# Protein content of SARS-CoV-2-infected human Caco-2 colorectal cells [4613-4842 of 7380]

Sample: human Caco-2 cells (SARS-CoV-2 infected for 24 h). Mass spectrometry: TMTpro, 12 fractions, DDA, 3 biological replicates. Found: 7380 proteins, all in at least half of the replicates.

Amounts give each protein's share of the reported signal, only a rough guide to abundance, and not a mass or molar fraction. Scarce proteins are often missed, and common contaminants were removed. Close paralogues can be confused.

| gene | protein id | protein name | abundance (ppm) |
| --- | --- | --- | --- |
| TSPAN14 | Q8NG11 | Tetraspanin-14 | 12 |
| RXRB | P28702 | Retinoic acid receptor RXR-beta | 12 |
| OBSL1 | O75147 | Obscurin-like protein 1 | 12 |
| DIAPH2 | O60879 | Protein diaphanous homolog 2 | 12 |
| THG1L | Q9NWX6 | Probable tRNA(His) guanylyltransferase | 12 |
| ANKRD22 | Q5VYY1 | Ankyrin repeat domain-containing protein 22 | 12 |
| MTRR | Q9UBK8 | Methionine synthase reductase | 12 |
| DCTN6 | O00399 | Dynactin subunit 6 | 12 |
| MTHFSD | Q2M296 | Methenyltetrahydrofolate synthase domain-containing protein | 12 |
| ZNF552 | Q9H707 | Zinc finger protein 552 | 12 |
| ZNF592 | Q92610 | Zinc finger protein 592 | 12 |
| GNAI1 | P63096 | Guanine nucleotide-binding protein G(i) subunit alpha-1 | 12 |
| TMEM181 | Q9P2C4 | Transmembrane protein 181 | 12 |
| ZCCHC3 | Q9NUD5 | Zinc finger CCHC domain-containing protein 3 | 12 |
| SMPD1 | P17405 | Sphingomyelin phosphodiesterase | 12 |
| VKORC1L1 | Q8N0U8 | Vitamin K epoxide reductase complex subunit 1-like protein 1 | 12 |
| ATF7IP | Q6VMQ6 | Activating transcription factor 7-interacting protein 1 | 11 |
| CLASRP | Q8N2M8 | CLK4-associating serine/arginine rich protein | 11 |
| FHL3 | Q13643 | Four and a half LIM domains protein 3 | 11 |
| QSOX1 | O00391 | Sulfhydryl oxidase 1 | 11 |
| CORO2A | Q92828 | Coronin-2A | 11 |
| CUSTOS | Q96C57 | Protein CUSTOS | 11 |
| CAP2 | P40123 | Adenylyl cyclase-associated protein 2 | 11 |
| VMA12 | Q8N511 | Vacuolar ATPase assembly protein VMA12 | 11 |
| TTC17 | Q96AE7 | Tetratricopeptide repeat protein 17 | 11 |
| TAF4 | O00268 | Transcription initiation factor TFIID subunit 4 | 11 |
| RAB15 | P59190 | Ras-related protein Rab-15 | 11 |
| FCGRT | P55899 | IgG receptor FcRn large subunit p51 | 11 |
| TRIM27 | P14373 | Zinc finger protein RFP | 11 |
| MAPRE2 | Q15555 | Microtubule-associated protein RP/EB family member 2 | 11 |
| TBP | P20226 | TATA-box-binding protein | 11 |
| MOCS1 | Q9NZB8 | Molybdenum cofactor biosynthesis protein 1 | 11 |
| PHAX | Q9H814 | Phosphorylated adapter RNA export protein | 11 |
| GATD1 | Q8NB37 | Glutamine amidotransferase-like class 1 domain-containing protein 1 | 11 |
| PARL | Q9H300 | Presenilin-associated rhomboid-like protein, mitochondrial | 11 |
| NACC1 | Q96RE7 | Nucleus accumbens-associated protein 1 | 11 |
| RXRA | P19793 | Retinoic acid receptor RXR-alpha | 11 |
| HSPA1L | P34931 | Heat shock 70 kDa protein 1-like | 11 |
| PLCD3 | Q8N3E9 | 1-phosphatidylinositol 4,5-bisphosphate phosphodiesterase delta-3 | 11 |
| PDXP | Q96GD0 | Chronophin | 11 |
| AS3MT | Q9HBK9 | Arsenite methyltransferase | 11 |
| ACE2 | Q9BYF1 | Angiotensin-converting enzyme 2 | 11 |
| GPX1 | P07203 | Glutathione peroxidase 1 | 11 |
| GNAQ | P50148 | Guanine nucleotide-binding protein G(q) subunit alpha | 11 |
| JMJD1C | Q15652 | Probable JmjC domain-containing histone demethylation protein 2C | 11 |
| SMTN | P53814 | Smoothelin | 11 |
| CCNB2 | O95067 | G2/mitotic-specific cyclin-B2 | 11 |
| DCAF11 | Q8TEB1 | DDB1- and CUL4-associated factor 11 | 11 |
| SLC41A3 | Q96GZ6 | Solute carrier family 41 member 3 | 11 |
| CZIB | Q9NWV4 | CXXC motif containing zinc binding protein | 11 |
| PTGS2 | P35354 | Prostaglandin G/H synthase 2 | 11 |
| GTPBP3 | Q969Y2 | 5-taurinomethyluridine-[tRNA] synthase subunit GTPB3, mitochondrial | 11 |
| POLG | P54098 | DNA polymerase subunit gamma-1 | 11 |
| EML2 | O95834 | Echinoderm microtubule-associated protein-like 2 | 11 |
| TRADD | Q15628 | Tumor necrosis factor receptor type 1-associated DEATH domain protein | 11 |
| ENY2 | Q9NPA8 | Transcription and mRNA export factor ENY2 | 11 |
| TMEM45B | Q96B21 | Transmembrane protein 45B | 11 |
| S100P | P25815 | Protein S100-P | 11 |
| PIP4P1 | Q86T03 | Type 1 phosphatidylinositol 4,5-bisphosphate 4-phosphatase | 11 |
| FAM111A | Q96PZ2 | Serine protease FAM111A | 11 |
| TSPAN3 | O60637 | Tetraspanin-3 | 11 |
| VPS50 | Q96JG6 | Syndetin | 11 |
| NCOA3 | Q9Y6Q9 | Nuclear receptor coactivator 3 | 11 |
| JTB | O76095 | Protein JTB | 11 |
| DUS3L | Q96G46 | tRNA-dihydrouridine(47) synthase [NAD(P)(+)]-like | 11 |
| GUF1 | Q8N442 | Translation factor GUF1, mitochondrial | 11 |
| ALG11 | Q2TAA5 | GDP-Man:Man(3)GlcNAc(2)-PP-Dol alpha-1,2-mannosyltransferase | 11 |
| PAFAH2 | Q99487 | Platelet-activating factor acetylhydrolase 2, cytoplasmic | 11 |
| SETX | Q7Z333 | Probable helicase senataxin | 11 |
| RPL22L1 | Q6P5R6 | Ribosomal protein eL22-like | 11 |
| N4BP1 | O75113 | NEDD4-binding protein 1 | 11 |
| BST2 | Q10589 | Bone marrow stromal antigen 2 | 11 |
| FRA10AC1 | Q70Z53 | Protein FRA10AC1 | 11 |
| RAB24 | Q969Q5 | Ras-related protein Rab-24 | 11 |
| ZNF48 | Q96MX3 | Zinc finger protein 48 | 11 |
| ATG2A | Q2TAZ0 | Autophagy-related protein 2 homolog A | 11 |
| ZBTB2 | Q8N680 | Zinc finger and BTB domain-containing protein 2 | 11 |
| TMEM222 | Q9H0R3 | Transmembrane protein 222 | 11 |
| CDC42EP4 | Q9H3Q1 | Cdc42 effector protein 4 | 11 |
| C17orf75 | Q9HAS0 | Protein Njmu-R1 | 11 |
| ZNF451 | Q9Y4E5 | E3 SUMO-protein ligase ZNF451 | 11 |
| CAPS | Q13938 | Calcyphosin | 11 |
| KMT2D | O14686 | Histone-lysine N-methyltransferase 2D | 11 |
| HELZ | P42694 | Probable helicase with zinc finger domain | 11 |
| GABARAPL1 | Q9H0R8 | Gamma-aminobutyric acid receptor-associated protein-like 1 | 11 |
| CASP3 | P42574 | Caspase-3 | 11 |
| PLA2G4A | P47712 | Cytosolic phospholipase A2 | 11 |
| MLKL | Q8NB16 | Mixed lineage kinase domain-like protein | 11 |
| ABCB8 | Q9NUT2 | Mitochondrial potassium channel ATP-binding subunit | 11 |
| RDH10 | Q8IZV5 | Retinol dehydrogenase 10 | 11 |
| STARD7 | Q9NQZ5 | StAR-related lipid transfer protein 7, mitochondrial | 11 |
| RAB3IP | Q96QF0 | Rab-3A-interacting protein | 11 |
| BRD8 | Q9H0E9 | Bromodomain-containing protein 8 | 11 |
| PRDM2 | Q13029 | PR domain zinc finger protein 2 | 11 |
| URI1 | O94763 | Unconventional prefoldin RPB5 interactor 1 | 11 |
| ARMH3 | Q5T2E6 | Armadillo-like helical domain-containing protein 3 | 11 |
| PIP4K2B | P78356 | Phosphatidylinositol 5-phosphate 4-kinase type-2 beta | 11 |
| ARRDC1 | Q8N5I2 | Arrestin domain-containing protein 1 | 11 |
| ANAPC10 | Q9UM13 | Anaphase-promoting complex subunit 10 | 11 |
| SLC25A46 | Q96AG3 | Mitochondrial outer membrane protein SLC25A46 | 11 |
| ARHGAP32 | A7KAX9 | Rho GTPase-activating protein 32 | 11 |
| DPH6 | Q7L8W6 | Diphthine--ammonia ligase | 11 |
| LPGAT1 | Q92604 | Acyl-CoA:lysophosphatidylglycerol acyltransferase 1 | 11 |
| BRAP | Q7Z569 | BRCA1-associated protein | 11 |
| SLAIN2 | Q9P270 | SLAIN motif-containing protein 2 | 11 |
| DDA1 | Q9BW61 | DET1- and DDB1-associated protein 1 | 11 |
| IMPDH1 | P20839 | Inosine-5'-monophosphate dehydrogenase 1 | 11 |
| ABCC5 | O15440 | ATP-binding cassette sub-family C member 5 | 11 |
| DAPK3 | O43293 | Death-associated protein kinase 3 | 11 |
| YTHDC2 | Q9H6S0 | 3'-5' RNA helicase YTHDC2 | 11 |
| SP6 | Q3SY56 | Transcription factor Sp6 | 11 |
| GPR107 | Q5VW38 | Protein GPR107 | 11 |
| MCUR1 | Q96AQ8 | Mitochondrial calcium uniporter regulator 1 | 11 |
| TRAPPC5 | Q8IUR0 | Trafficking protein particle complex subunit 5 | 11 |
| UAP1L1 | Q3KQV9 | UDP-N-acetylhexosamine pyrophosphorylase-like protein 1 | 11 |
| ZZEF1 | O43149 | Zinc finger ZZ-type and EF-hand domain-containing protein 1 | 11 |
| FAM114A1 | Q8IWE2 | Protein NOXP20 | 11 |
| PLCB1 | Q9NQ66 | 1-phosphatidylinositol 4,5-bisphosphate phosphodiesterase beta-1 | 11 |
| SGPP1 | Q9BX95 | Sphingosine-1-phosphate phosphatase 1 | 11 |
| ATG5 | Q9H1Y0 | Autophagy protein 5 | 11 |
| PIGO | Q8TEQ8 | GPI ethanolamine phosphate transferase 3, catalytic subunit | 11 |
| SRPK2 | P78362 | SRSF protein kinase 2 | 11 |
| HSD17B2 | P37059 | 17-beta-hydroxysteroid dehydrogenase type 2 | 11 |
| TXNL4B | Q9NX01 | Thioredoxin-like protein 4B | 11 |
| BAD | Q92934 | Bcl2-associated agonist of cell death | 11 |
| GALC | P54803 | Galactocerebrosidase | 11 |
| PWWP2A | Q96N64 | PWWP domain-containing protein 2A | 11 |
| TIMM8B | Q9Y5J9 | Mitochondrial import inner membrane translocase subunit Tim8 B | 11 |
| SDC2 | P34741 | Syndecan-2 | 11 |
| GREB1L | Q9C091 | GREB1-like protein | 11 |
| HLA-DRB1 | P01911 | HLA class II histocompatibility antigen, DRB1 beta chain | 11 |
| GATC | O43716 | Glutamyl-tRNA(Gln) amidotransferase subunit C, mitochondrial | 11 |
| ABCC11 | Q96J66 | ATP-binding cassette sub-family C member 11 | 11 |
| TMX4 | Q9H1E5 | Thioredoxin-related transmembrane protein 4 | 11 |
| PPIL3 | Q9H2H8 | Peptidyl-prolyl cis-trans isomerase-like 3 | 11 |
| ITFG1 | Q8TB96 | T-cell immunomodulatory protein | 11 |
| TUFT1 | Q9NNX1 | Tuftelin | 11 |
| CTU2 | Q2VPK5 | Cytoplasmic tRNA 2-thiolation protein 2 | 11 |
| ZNF574 | Q6ZN55 | Zinc finger protein 574 | 11 |
| ANXA13 | P27216 | Annexin A13 | 11 |
| TMEM30B | Q3MIR4 | Cell cycle control protein 50B | 11 |
| ARHGAP27 | Q6ZUM4 | Rho GTPase-activating protein 27 | 11 |
| OTUD6B | Q8N6M0 | Deubiquitinase OTUD6B | 11 |
| SFXN5 | Q8TD22 | Sideroflexin-5 | 11 |
| KCTD5 | Q9NXV2 | BTB/POZ domain-containing protein KCTD5 | 11 |
| CACUL1 | Q86Y37 | CDK2-associated and cullin domain-containing protein 1 | 11 |
| REL | Q04864 | Proto-oncogene c-Rel | 11 |
| MIOS | Q9NXC5 | GATOR2 complex protein MIOS | 11 |
| MAU2 | Q9Y6X3 | MAU2 chromatid cohesion factor homolog | 11 |
| GCAT | O75600 | 2-amino-3-ketobutyrate coenzyme A ligase, mitochondrial | 11 |
| AIDA | Q96BJ3 | Axin interactor, dorsalization-associated protein | 11 |
| NOL12 | Q9UGY1 | Nucleolar protein 12 | 11 |
| NAB2 | Q15742 | NGFI-A-binding protein 2 | 11 |
| CLP1 | Q92989 | Polyribonucleotide 5'-hydroxyl-kinase Clp1 | 11 |
| MAN1A1 | P33908 | Mannosyl-oligosaccharide 1,2-alpha-mannosidase IA | 11 |
| NUDT12 | Q9BQG2 | NAD-capped RNA hydrolase NUDT12 | 11 |
| ARB2A | Q8WUF8 | Cotranscriptional regulator ARB2A | 11 |
| RPF1 | Q9H9Y2 | Ribosome production factor 1 | 11 |
| WWP2 | O00308 | NEDD4-like E3 ubiquitin-protein ligase WWP2 | 11 |
| RPP25 | Q9BUL9 | Ribonuclease P protein subunit p25 | 11 |
| PMS2 | P54278 | Mismatch repair endonuclease PMS2 | 10 |
| RAB4B | P61018 | Ras-related protein Rab-4B | 10 |
| JAG1 | P78504 | Protein jagged-1 | 10 |
| DERPC | P0CG12 | Decreased expression in renal and prostate cancer protein | 10 |
| CNOT7 | Q9UIV1 | CCR4-NOT transcription complex subunit 7 | 10 |
| FAT1 | Q14517 | Protocadherin Fat 1 | 10 |
| TOPBP1 | Q92547 | DNA topoisomerase 2-binding protein 1 | 10 |
| MPZL1 | O95297 | Myelin protein zero-like protein 1 | 10 |
| YIPF6 | Q96EC8 | Protein YIPF6 | 10 |
| CERS6 | Q6ZMG9 | Ceramide synthase 6 | 10 |
| MTIF3 | Q9H2K0 | Translation initiation factor IF-3, mitochondrial | 10 |
| RELL1 | Q8IUW5 | RELT-like protein 1 | 10 |
| CREB1 | P16220 | Cyclic AMP-responsive element-binding protein 1 | 10 |
| SLX9 | Q9NSI2 | Ribosome biogenesis protein SLX9 homolog | 10 |
| SLC16A3 | O15427 | Monocarboxylate transporter 4 | 10 |
| NFAT5 | O94916 | Nuclear factor of activated T-cells 5 | 10 |
| SDE2 | Q6IQ49 | Splicing regulator SDE2 | 10 |
| ZNF217 | O75362 | Zinc finger protein 217 | 10 |
| GALNT14 | Q96FL9 | Polypeptide N-acetylgalactosaminyltransferase 14 | 10 |
| PTPRJ | Q12913 | Receptor-type tyrosine-protein phosphatase eta | 10 |
| FBXL12 | Q9NXK8 | F-box/LRR-repeat protein 12 | 10 |
| EGLN1 | Q9GZT9 | Egl nine homolog 1 | 10 |
| PHLDB1 | Q86UU1 | Pleckstrin homology-like domain family B member 1 | 10 |
| MSTO1 | Q9BUK6 | Protein misato homolog 1 | 10 |
| RANBP10 | Q6VN20 | Ran-binding protein 10 | 10 |
| SBF1 | O95248 | Myotubularin-related protein 5 | 10 |
| NUDT2 | P50583 | Bis(5'-nucleosyl)-tetraphosphatase [asymmetrical] | 10 |
| MIDEAS | Q6PJG2 | Mitotic deacetylase-associated SANT domain protein | 10 |
| ARID4B | Q4LE39 | AT-rich interactive domain-containing protein 4B | 10 |
| BCL10 | O95999 | B-cell lymphoma/leukemia 10 | 10 |
| SIPA1L3 | O60292 | Signal-induced proliferation-associated 1-like protein 3 | 10 |
| TIMM22 | Q9Y584 | Mitochondrial import inner membrane translocase subunit Tim22 | 10 |
| TMED8 | Q6PL24 | Protein TMED8 | 10 |
| USP11 | P51784 | Ubiquitin carboxyl-terminal hydrolase 11 | 10 |
| TJAP1 | Q5JTD0 | Tight junction-associated protein 1 | 10 |
| AP1S2 | P56377 | AP-1 complex subunit sigma-2 | 10 |
| AGPAT3 | Q9NRZ7 | 1-acyl-sn-glycerol-3-phosphate acyltransferase gamma | 10 |
| CLSTN1 | O94985 | Calsyntenin-1 | 10 |
| ABCD1 | P33897 | ATP-binding cassette sub-family D member 1 | 10 |
| METTL15 | A6NJ78 | 12S rRNA N(4)-cytidine methyltransferase METTL15 | 10 |
| TEAD1 | P28347 | Transcriptional enhancer factor TEF-1 | 10 |
| MASTL | Q96GX5 | Serine/threonine-protein kinase greatwall | 10 |
| COL6A1 | P12109 | Collagen alpha-1(VI) chain | 10 |
| C5orf22 | Q49AR2 | UPF0489 protein C5orf22 | 10 |
| KAT6A | Q92794 | Histone acetyltransferase KAT6A | 10 |
| PIGW | Q7Z7B1 | Glucosaminyl-phosphatidylinositol-acyltransferase PIGW | 10 |
| SIGMAR1 | Q99720 | Sigma non-opioid intracellular receptor 1 | 10 |
| MRPS24 | Q96EL2 | Small ribosomal subunit protein uS3m | 10 |
| LRRN4 | Q8WUT4 | Leucine-rich repeat neuronal protein 4 | 10 |
| PSMG3 | Q9BT73 | Proteasome assembly chaperone 3 | 10 |
| HSPA12A | O43301 | Heat shock 70 kDa protein 12A | 10 |
| BEND3 | Q5T5X7 | BEN domain-containing protein 3 | 10 |
| LIPT2 | A6NK58 | Octanoyl-[acyl-carrier-protein]:protein N-octanoyltransferase LIPT2, mitochondrial | 10 |
| PMF1 | Q6P1K2 | Polyamine-modulated factor 1 | 10 |
| SLC30A5 | Q8TAD4 | Proton-coupled zinc antiporter SLC30A5 | 10 |
| MAPKAPK3 | Q16644 | MAP kinase-activated protein kinase 3 | 10 |
| TP53BP2 | Q13625 | Apoptosis-stimulating of p53 protein 2 | 10 |
| ZNF24 | P17028 | Zinc finger protein 24 | 10 |
| CUX1 | Q13948 | Protein CASP | 10 |
| ZNF428 | Q96B54 | Zinc finger protein 428 | 10 |
| SMG5 | Q9UPR3 | Nonsense-mediated mRNA decay factor SMG5 | 10 |
| FAM169A | Q9Y6X4 | Soluble lamin-associated protein of 75 kDa | 10 |
| TMEM230 | Q96A57 | Transmembrane protein 230 | 10 |
| ANKZF1 | Q9H8Y5 | tRNA endonuclease ANKZF1 | 10 |
| IL1RN | P18510 | Interleukin-1 receptor antagonist protein | 10 |
| SMDT1 | Q9H4I9 | Essential MCU regulator, mitochondrial | 10 |
| CNOT4 | O95628 | CCR4-NOT transcription complex subunit 4 | 9.9 |
| RICTOR | Q6R327 | Rapamycin-insensitive companion of mTOR | 9.9 |
| LDLR | P01130 | Low-density lipoprotein receptor | 9.9 |
| SEC14L2 | O76054 | SEC14-like protein 2 | 9.9 |